== BAK1 – BCL2 antagonist/killer 1, Equus caballus ==

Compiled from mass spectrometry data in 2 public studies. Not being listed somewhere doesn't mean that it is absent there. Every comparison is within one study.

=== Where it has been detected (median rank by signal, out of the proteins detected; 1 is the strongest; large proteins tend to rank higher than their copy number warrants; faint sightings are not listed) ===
* myofibroblasts; no. 1700 of 3200 (1 study)
* deep digital flexor tendon; no. 2600 of 3900 (1 study)
* common digital extensor tendon; no. 2600 of 3800 (1 study)